Membrane phospholipids of parental human Panc1 pancreatic cancer cells (negative-ion lipidomics)

Panc1 human pancreatic ductal adenocarcinoma cells were cultured in high-glucose DMEM with fetal calf serum as untreated parental controls for a gemcitabine/paclitaxel-tolerant subline. Lipid extracts made with methyl tert-butyl ether were analysed by reversed-phase LC-MS in negative-ion mode. This mode covers phosphatidylcholine, phosphatidylethanolamine, phosphatidylserine and related glycerophospholipids, including ether-linked (O-) species.

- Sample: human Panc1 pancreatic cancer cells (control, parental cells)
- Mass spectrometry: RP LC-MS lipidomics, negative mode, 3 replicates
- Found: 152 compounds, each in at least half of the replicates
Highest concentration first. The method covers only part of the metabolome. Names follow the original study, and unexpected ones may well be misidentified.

PC 16:0_18:1; PC 18:1_18:1; PC 16:0_18:2; PC 16:0_16:1; PC 16:0_16:0; PC O-18:1_16:0; PC 18:1_18:2; PC 18:0_18:1; PS 18:0_18:1; PC 14:0_16:0; PC O-16:0_16:0; PE 18:0_18:1; PC 18:1_20:2.
PC O-16:0_16:1; PC O-16:0_22:4; PC O-16:0_20:4; PE 18:1_18:1; PC O-18:1_18:1; PE O-16:1_20:4; PC O-16:0_14:0; PC O-16:0_18:2; PC 16:0_18:0; PC 18:1_20:1; PE O-18:1_20:4; PS 18:0_18:2; PE O-16:1_22:4.
PC 18:1_20:4; PE 18:0_18:2; PC 18:2_20:2; PC O-18:0_16:0; PE O-16:1_18:1; PE 18:0_20:4; PE 18:1_18:2; PC O-16:1_18:1; PC O-16:0_22:3; PC O-18:0_18:1; PC 16:0_20:4; PC O-16:1_16:0; PC O-16:0_24:4.
PE 16:0_18:1; PS 16:0_18:1; PE O-18:2_20:4; PC 14:0_18:2; PE O-16:1_22:3; PE O-16:1_22:5; PC O-18:1_20:4; PC 17:0_18:1; PC O-16:1_18:2; PE O-18:1_22:4; PC 18:2_18:2; PC 18:0_20:4; PC O-18:1_18:2.
PC 16:1_18:2; PE O-18:2_18:1; PC 18:1_22:3; PC O-18:2_18:1; PC O-16:0_22:1; PC 17:1_18:1; PC O-18:0_20:4; PE 18:1_20:4; PC 18:0_22:4; PE 16:1_18:1; PC 14:0_16:1; PS 18:0_22:4; PC O-16:1_20:4.
PC O-16:1_14:0; PC O-16:0_24:5; PC 14:0_14:0; PE 18:0_20:3; PE O-16:1_22:6; PE O-18:2_20:1; PE O-18:2_22:4; PE 18:1_20:1; PC 40:3; PE O-18:0_18:2; PE O-18:1_22:5; PC O-18:1_22:4; PS 18:1_20:1.
PE O-18:0_20:4; PE 18:1_20:2; PC 16:0_22:1; PS 18:0_20:4; PC O-16:0_22:2; PC 18:1_22:4; PC 18:0_22:5; PE O-16:1_18:2; PE O-18:1_20:1; PE O-16:0_20:4; PS 18:0_22:6; PE O-18:1_22:3; PE O-18:1_22:6.
PE 18:0_22:4; PC O-18:2_20:4; PE O-16:1_20:3; PC 18:2_20:4; PC O-16:0_22:6; PS 18:1_22:1; PC 18:1_22:1; PC 18:1_22:6; PG 16:0_18:1; PC 18:1_22:5; PE O-18:2_22:5; PC O-18:1_22:5; PC 18:1_19:1.
PE O-16:0_18:2; PE 18:1_20:3: seen in 2 of 3; PE O-18:1_18:1; PS 18:1_18:2; PE O-18:1_24:4; PC 40:6; PE O-18:2_22:1; PE O-18:2_22:6; PE 18:0_22:5; PE O-16:0_22:4; PE 18:2_18:2; PE O-18:1_24:5; PS 18:0_22:5.
PE 18:1_22:4; PE 16:0_16:1; PC 16:0_22:6; PE 18:1_22:5; PE O-16:0_18:1; PG 18:0_18:1; PE O-16:1_16:1; PE 16:0_20:4; PS 18:1_24:1; PE 18:0_22:3; PE 18:1_22:1; PS 34:2; PE 18:0_20:1.
PE O-18:1_18:2; PE 17:0_18:1; PE O-18:2_24:5; PC 42:2; PE O-18:1_16:0; PE 22:1_18:2; PE 18:2_20:4; PE O-18:0_22:4; PE O-17:1_20:4; PE 16:1_18:2; PG 18:1_18:1; PE 18:1_19:1; PE 18:0_24:5.
PE 18:1_24:1; PG 18:1_20:2; PE 24:1_18:2; PE O-18:0_20:1; PE 18:1_22:0; PE 24:0_18:1; PE O-17:1_22:4; PE 24:0_18:2; PE 18:1_26:1.

PC 16:0_18:1 is the single most abundant species, and phosphatidylcholines fill most of the top of the list. Ether-linked PC and PE carrying arachidonate (20:4) or adrenate (22:4) chains rank fairly high, suggesting ether-lipid pools that hold polyunsaturated fatty acids.